== Metabolites identified in Bacteroides thetaiotaomicron ATCC 29148 cells cultured anaerobically with 13C-inulin ==

Bacteroides thetaiotaomicron, a gut anaerobe with a large set of genes for breaking down dietary polysaccharides, was grown for 24 hours with uniformly 13C-labelled inulin. Washed cells were extracted for polar metabolites and polyamines to follow how fibre carbon feeds polyamine synthesis. The compounds listed were identified by matching fragment spectra to libraries and are not ranked by amount.

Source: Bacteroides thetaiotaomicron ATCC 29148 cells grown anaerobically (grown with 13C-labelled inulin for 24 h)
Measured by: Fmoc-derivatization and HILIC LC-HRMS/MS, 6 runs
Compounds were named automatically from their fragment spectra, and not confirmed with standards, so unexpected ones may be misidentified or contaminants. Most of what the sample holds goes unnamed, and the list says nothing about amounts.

name	runs seen in
Choline	6/6
Urocanic acid	5/6
4-Guanidinobutanoic acid	4/6
5'-Methylthioadenosine	3/6
Adenosine	3/6
Arginine	3/6
Aspartic acid	3/6
Citrulline	3/6
Cyclo(Trp-Pro)	3/6
cyclo(Tyr-Pro)	3/6
Glutamic acid	3/6
Glutamine	3/6
Glycyl-phenylalanine	3/6
Histamine	3/6
Histidine	3/6
Indolelactic acid	3/6
Methionine	3/6
N-Acetylhistidine	3/6
N-Lactoyl-phenylalanine	3/6
N-Monomethylarginine	3/6
N6,N6,N6-Trimethyllysine	3/6
Phosphocholine	3/6
Pro-Val	3/6
Proline	3/6
S-Adenosylmethionine	3/6
Tryptophan	3/6
Tyrosine	3/6
Uracil	3/6
Methionine sulfoxide	2/6
N-Acetylputrescine	2/6
N-Methyllysine	2/6
Phe-C4:0	2/6
Phenylalanine	2/6

Arginine, citrulline, 4-guanidinobutanoic acid and N-acetylputrescine point to arginine-derived nitrogen metabolism, the route the study links to polyamine production. S-Adenosylmethionine and 5'-methylthioadenosine, the donor and by-product of aminopropyl transfer in spermidine synthesis, were also matched. Some dipeptides and amino acids may be carried over from the peptone-based medium.